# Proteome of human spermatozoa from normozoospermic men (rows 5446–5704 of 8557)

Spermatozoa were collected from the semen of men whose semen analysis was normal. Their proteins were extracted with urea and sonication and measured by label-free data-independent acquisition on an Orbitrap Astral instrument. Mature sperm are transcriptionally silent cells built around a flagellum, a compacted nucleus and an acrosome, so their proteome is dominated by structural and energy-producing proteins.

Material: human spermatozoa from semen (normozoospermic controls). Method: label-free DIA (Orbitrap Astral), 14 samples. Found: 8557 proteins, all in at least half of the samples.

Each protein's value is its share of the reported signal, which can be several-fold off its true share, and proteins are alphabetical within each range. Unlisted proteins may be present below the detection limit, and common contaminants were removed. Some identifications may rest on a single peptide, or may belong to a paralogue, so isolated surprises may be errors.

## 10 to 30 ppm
- Alpha-1B-glycoprotein (A1BG)
- Apoptosis inhibitor 5 (API5)
- BLOC-1-related complex subunit 7 (BORCS7)
- Bystin (BYSL)
- C2 domain-containing protein 5 (C2CD5)
- Lymphocyte function-associated antigen 3 (CD58)
- Clathrin heavy chain linker domain-containing protein 1 (CLHC1)
- DnaJ homolog subfamily B member 5 (DNAJB5)
- EEF1A lysine methyltransferase 1 (EEF1AKMT1)
- Soluble lamin-associated protein of 75 kDa (FAM169A)
- Ubiquitin-like FUBI-ribosomal protein eS30 fusion protein (FAU)
- G-protein coupled receptor family C group 5 member B (GPRC5B)
- General transcription factor 3C polypeptide 3 (GTF3C3)
- Histone H3.3C (H3-5)
- Tyrosine-protein kinase HCK (HCK)
- Isoamyl acetate-hydrolyzing esterase 1 homolog (IAH1)
- Mitogen-activated protein kinase kinase kinase 5 (MAP3K5)
- Mitogen-activated protein kinase kinase kinase 6 (MAP3K6)
- Mitogen-activated protein kinase 8 (MAPK8)
- Myosin light chain kinase, smooth muscle (MYLK)
- Asparaginyl-tRNA synthetase (NARS2)
- Neudesin (NENF)
- Histone-lysine N-methyltransferase NSD3 (NSD3)
- RNA cytosine C(5)-methyltransferase NSUN2 (NSUN2)
- Uridine diphosphate glucose pyrophosphatase NUDT14 (NUDT14)
- Polyadenylate-binding protein-interacting protein 2 (PAIP2)
- Bifunctional 3'-phosphoadenosine 5'-phosphosulfate synthase 1 (PAPSS1)
- Phosducin-like protein (PDCL)
- Peroxisomal ATPase PEX1 (PEX1)
- Progesterone-induced-blocking factor 1 (PIBF1)
- Polyisoprenoid diphosphate/phosphate phosphohydrolase PLPP6 (PLPP6)
- Protein phosphatase 1J (PPM1J)
- Rap guanine nucleotide exchange factor 6 (RAPGEF6)
- Semaphorin-3B (SEMA3B)
- Small glutamine-rich tetratricopeptide repeat-containing protein beta (SGTB)
- Neutral amino acid transporter B(0) (SLC1A5)
- Sperm-associated antigen 11A (SPAG11A)
- Serine/threonine-protein kinase 11-interacting protein (STK11IP)
- Serine/threonine-protein kinase 35 (STK35)
- Serine/threonine-protein kinase 36 (STK36)
- Trichoplein keratin filament-binding protein (TCHP)
- Transmembrane and coiled-coil domain protein 3 (TMCC3)
- Protein-tyrosine sulfotransferase 2 (TPST2)
- Tubulin polyglutamylase TTLL5 (TTLL5)
- Ubiquitin-conjugating enzyme E2 variant 3 (UEVLD)
- Vimentin-type intermediate filament-associated coiled-coil protein (VMAC)
- Vacuolar protein sorting-associated protein 54 (VPS54)

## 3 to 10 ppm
- 4-aminobutyrate aminotransferase, mitochondrial (ABAT)
- Monoacylglycerol lipase ABHD6 (ABHD6)
- Ankyrin repeat- and BTB/POZ domain-containing protein 3 (ABTB3)
- Acyl-CoA-binding domain-containing protein 6 (ACBD6)
- ADAMTS-like protein 1 (ADAMTSL1)
- Axin interactor, dorsalization-associated protein (AIDA)
- A-kinase anchor protein 13 (AKAP13)
- AMP deaminase 3 (AMPD3)
- Angiogenin (ANG)
- AP-5 complex subunit beta-1 (AP5B1)
- Apolipoprotein C-I (APOC1)
- Arf-GAP with Rho-GAP domain, ANK repeat and PH domain-containing protein 1 (ARAP1)
- Rho guanine nucleotide exchange factor 10-like protein (ARHGEF10L)
- Armadillo repeat-containing X-linked protein 3 (ARMCX3)
- Arf-GAP with SH3 domain, ANK repeat and PH domain-containing protein 1 (ASAP1)
- Ankyrin repeat and SOCS box protein 17 (ASB17)
- Alpha-tubulin N-acetyltransferase 1 (ATAT1)
- Autophagy-related protein 2 homolog A (ATG2A)
- Phospholipid-transporting ATPase IH (ATP11A)
- Polyamine-transporting ATPase 13A3 (ATP13A3)
- Plasma membrane calcium-transporting ATPase 2 (ATP2B2)
- Breakpoint cluster region protein (BCR)
- Bridge-like lipid transfer protein family member 3A (BLTP3A)
- BSD domain-containing protein 1 (BSDC1)
- Protein C19orf12 (C19orf12)
- Putative uncharacterized protein C19orf81 (C19orf81)
- Complement C3 (C3)
- UPF0415 protein C7orf25 (C7orf25)
- Histone H3-like centromeric protein A (CENPA)
- Centrosomal protein 20 (CEP20)
- Centrin-3 (CETN3)
- Carbohydrate sulfotransferase 7 (CHST7)
- Cyclin-dependent kinase 2-interacting protein (CINP)
- Claudin domain-containing protein 1 (CLDND1)
- CAP-Gly domain-containing linker protein 1 (CLIP1)
- CKLF-like MARVEL transmembrane domain-containing protein 4 (CMTM4)
- Collagen alpha-1(VIII) chain (COL8A1)
- Carboxypeptidase B2 (CPB2)
- Cytoplasmic polyadenylation element-binding protein 2 (CPEB2)
- Uncharacterized protein CXorf58 (CXorf58)
- Plasma membrane ascorbate-dependent reductase CYBRD1 (CYBRD1)
- Sterol 26-hydroxylase, mitochondrial (CYP27A1)
- Triacylglycerol hydrolase DDHD2 (DDHD2)
- Sphingolipid delta(4)-desaturase DES1 (DEGS1)
- DnaJ homolog subfamily C member 21 (DNAJC21)
- Dedicator of cytokinesis protein 8 (DOCK8)
- 2-(3-amino-3-carboxypropyl)histidine synthase subunit 2 (DPH2)
- Dual specificity protein phosphatase 22 (DUSP22)
- ER degradation-enhancing alpha-mannosidase-like protein 3 (EDEM3)
- Pikachurin (EGFLAM)
- Protein enabled homolog (ENAH)
- Ectonucleoside triphosphate diphosphohydrolase 2 (ENTPD2)
- Band 4.1-like protein 5 (EPB41L5)
- Glutamate-rich protein 6 (ERICH6)
- Exocyst complex component 6B (EXOC6B)
- 40-kDa huntingtin-associated protein (F8A1)
- Protein FAM227B (FAM227B)
- High affinity immunoglobulin epsilon receptor subunit gamma (FCER1G)
- Ferry endosomal RAB5 effector complex subunit 3 (FERRY3)
- FHF complex subunit HOOK-interacting protein 1A (FHIP1A)
- FHF complex subunit HOOK-interacting protein 1B (FHIP1B)
- Tyrosine-protein kinase FRK (FRK)
- tRNA (cytidine(32)/guanosine(34)-2'-O)-methyltransferase (FTSJ1)
- ARF GTPase-activating protein GIT2 (GIT2)
- GEM-interacting protein (GMIP)
- Guanine nucleotide-binding protein G(I)/G(S)/G(O) subunit gamma-5 (GNG5)
- Guanine nucleotide-binding protein G(I)/G(S)/G(O) subunit gamma-7 (GNG7)
- G-protein coupled receptor family C group 5 member C (GPRC5C)
- Glutathione peroxidase 7 (GPX7)
- Probable glutathione peroxidase 8 (GPX8)
- G-rich sequence factor 1 (GRSF1)
- GSK3B-interacting protein (GSKIP)
- Guanylyl cyclase-activating protein 1 (GUCA1A)
- E3 ubiquitin-protein ligase HERC2 (HERC2)
- Hexosaminidase D (HEXD)
- Cilia- and flagella-associated protein HOATZ (HOATZ)
- 17S U2 SnRNP complex component HTATSF1 (HTATSF1)
- Interleukin-6 receptor subunit beta (IL6ST)
- Protein ILRUN (ILRUN)
- Phosphatidylinositol 3,4,5-trisphosphate 5-phosphatase 1 (INPP5D)
- Insulin-like peptide INSL6 (INSL6)
- IQ calmodulin-binding motif-containing protein 1 (IQCB1)
- IQ motif and SEC7 domain-containing protein 2 (IQSEC2)
- Integrin alpha-M (ITGAM)
- Inositol-trisphosphate 3-kinase C (ITPKC)
- Kelch-like protein 11 (KLHL11)
- Kelch-like protein 14 (KLHL14)
- Kelch-like protein 9 (KLHL9)
- Lipoxygenase homology domain-containing protein 1 (LOXHD1)
- Acyl-CoA:lysophosphatidylglycerol acyltransferase 1 (LPGAT1)
- Leucine-rich alpha-2-glycoprotein (LRG1)
- Leucine-rich repeat-containing protein 26 (LRRC26)
- Leucine-rich repeat flightless-interacting protein 1 (LRRFIP1)
- Limbic system-associated membrane protein (LSAMP)
- Large subunit GTPase 1 homolog (LSG1)
- U6 snRNA-associated Sm-like protein LSm1 (LSM1)
- Putative RNA-binding protein Luc7-like 2 (LUC7L2)
- Leucine rich adaptor protein 1 (LURAP1)
- Melanoma-associated antigen 9 (MAGEA9)
- Dual specificity mitogen-activated protein kinase kinase 5 (MAP2K5)
- Microtubule-associated protein RP/EB family member 2 (MAPRE2)
- eEF1A lysine and N-terminal methyltransferase (METTL13)
- RNA-binding E3 ubiquitin-protein ligase MEX3C (MEX3C)
- Molybdate-anion transporter (MFSD5)
- Ubiquitin carboxyl-terminal hydrolase MINDY-1 (MINDY1)
- Tectonic-like complex member MKS1 (MKS1)
- Small ribosomal subunit protein mS22 (MRPS22)
- DNA mismatch repair protein Msh6 (MSH6)
- RNA-binding protein Musashi homolog 2 (MSI2)
- Unconventional myosin-Vc (MYO5C)
- Unconventional myosin-IXa (MYO9A)
- Mitotic-spindle organizing protein 1 (MZT1)
- Adaptin ear-binding coat-associated protein 1 (NECAP1)
- NACHT, LRR and PYD domains-containing protein 4 (NLRP4)
- GATOR1 complex protein NPRL2 (NPRL2)
- Neurexin-1 (NRXN1)
- Non-structural maintenance of chromosomes element 1 homolog (NSMCE1)
- Mitochondrial coenzyme A diphosphatase NUDT8 (NUDT8)
- ORM1-like protein 3 (ORMDL3)
- Osteopetrosis-associated transmembrane protein 1 (OSTM1)
- Oxidoreductase-like domain-containing protein 1 (OXLD1)
- Prolyl 3-hydroxylase 2 (P3H2)
- Protein PALS2 (PALS2)
- Peptidyl-glycine alpha-amidating monooxygenase (PAM)
- Protein mono-ADP-ribosyltransferase PARP6 (PARP6)
- Protein-L-isoaspartate O-methyltransferase domain-containing protein 1 (PCMTD1)
- 3',5'-cyclic-AMP phosphodiesterase 4D (PDE4D)
- Peptide deformylase, mitochondrial (PDF)
- Sister chromatid cohesion protein PDS5 homolog A (PDS5A)
- Phytanoyl-CoA dioxygenase, peroxisomal (PHYH)
- 5-phosphohydroxy-L-lysine phospho-lyase (PHYKPL)
- Piezo-type mechanosensitive ion channel component 1 (PIEZO1)
- GPI alpha-1,4-mannosyltransferase I, catalytic subunit (PIGM)
- Glucosaminyl-phosphatidylinositol-acyltransferase PIGW (PIGW)
- Polycystin-2-like protein 2 (PKD2L2)
- Pleckstrin homology domain-containing family B member 1 (PLEKHB1)
- DNA-directed RNA polymerase II subunit GRINL1A (POLR2M)
- Periplakin (PPL)
- Serine/threonine-protein phosphatase 2A regulatory subunit B'' subunit gamma (PPP2R3C)
- Protein regulator of cytokinesis 1 (PRC1)
- E3 ubiquitin-protein ligase parkin (PRKN)
- Serine protease 41 (PRSS41)
- Tyrosine-protein phosphatase non-receptor type 12 (PTPN12)
- Receptor-type tyrosine-protein phosphatase C (PTPRC)
- Periodic tryptophan protein 1 homolog (PWP1)
- Ras-associated and pleckstrin homology domains-containing protein 1 (RAPH1)
- RNA-binding motif protein, Y chromosome, family 1 member B (RBMY1B)
- RalBP1-associated Eps domain-containing protein 1 (REPS1)
- Reticulophagy regulator 1 (RETREG1)
- Rhomboid domain-containing protein 2 (RHBDD2)
- Rho-related GTP-binding protein RhoQ (RHOQ)
- RNA ligase 1 (RLIG1)
- E3 ubiquitin-protein ligase BRE1A (RNF20)
- X-linked retinitis pigmentosa GTPase regulator (RPGR)
- Ribosomal protein uL24-like (RPL26L1)
- Protein S100-A4 (S100A4)
- Spliceosome associated factor 3, U4/U6 recycling protein (SART3)
- Myotubularin-related protein 13 (SBF2)
- Protein scribble homolog (SCRIB)
- Sestrin-1 (SESN1)
- Splicing factor 3B subunit 1 (SF3B1)
- Splicing factor 3B subunit 6 (SF3B6)
- Vesicle transport protein SFT2B (SFT2D2)
- Pulmonary surfactant-associated protein A2 (SFTPA2/SFTPA1)
- SH2 domain-containing protein 3A (SH2D3A)
- SH3 domain-binding glutamic acid-rich-like protein 3 (SH3BGRL3)
- Solute carrier family 25 member 33 (SLC25A33)
- Mitochondrial glutathione transporter SLC25A39 (SLC25A39)
- Pendrin (SLC26A4)
- GDP-fucose transporter 1 (SLC35C1)
- Schlafen family member 5 (SLFN5)
- WD40 repeat-containing protein SMU1 (SMU1)
- Sorting nexin-15 (SNX15)
- Sorting nexin-30 (SNX30)
- Signal recognition particle 14 kDa protein (SRP14)
- Beta-galactoside alpha-2,6-sialyltransferase 1 (ST6GAL1)
- Synaptotagmin-like protein 3 (SYTL3)
- RISC-loading complex subunit TARBP2 (TARBP2)
- Tax1-binding protein 1 (TAX1BP1)
- TBC domain-containing protein kinase-like protein (TBCK)
- T-complex protein 11-like protein 1 (TCP11L1)
- Tudor domain-containing protein 6 (TDRD6)
- Testis-expressed protein 36 (TEX36)
- Trefoil factor 3 (TFF3)
- Toll-like receptor 8 (TLR8)
- TM2 domain-containing protein 3 (TM2D3)
- Bax inhibitor 1 (TMBIM6)
- Transmembrane protein 106A (TMEM106A)
- Transmembrane protein 134 (TMEM134)
- Protein O-mannosyl-transferase TMTC3 (TMTC3)
- 182 kDa tankyrase-1-binding protein (TNKS1BP1)
- Troponin C, slow skeletal and cardiac muscles (TNNC1)
- TPR and ankyrin repeat-containing protein 1 (TRANK1)
- E3 ubiquitin-protein ligase TRIM17 (TRIM17)
- E3 ubiquitin-protein ligase TRIM4 (TRIM4)
- tRNA (adenine(58)-N(1))-methyltransferase, mitochondrial (TRMT61B)
- Testis-specific Y-encoded-like protein 5 (TSPYL5)
- Tetratricopeptide repeat protein 6 (TTC6)
- Alpha-taxilin (TXLNA)
- U2 snRNP-associated SURP motif-containing protein (U2SURP)
- NEDD8-conjugating enzyme UBE2F (UBE2F)
- Ubiquinol-cytochrome c reductase complex assembly factor 5 (UQCC5)
- Cytochrome b-c1 complex subunit 10 (UQCR11)
- Ubiquitin carboxyl-terminal hydrolase 46 (USP46)
- USP6 N-terminal-like protein (USP6NL)
- Intermembrane lipid transfer protein VPS13D (VPS13D)
- Vacuolar protein sorting-associated protein 26C (VPS26C)
- von Willebrand factor A domain-containing protein 5B2 (VWA5B2)
- WD repeat and FYVE domain-containing protein 3 (WDFY3)
- WD repeat domain phosphoinositide-interacting protein 1 (WIPI1)
- Endoplasmic reticulum membrane adapter protein XK (XK)
- Zinc finger CCCH domain-containing protein 15 (ZC3H15)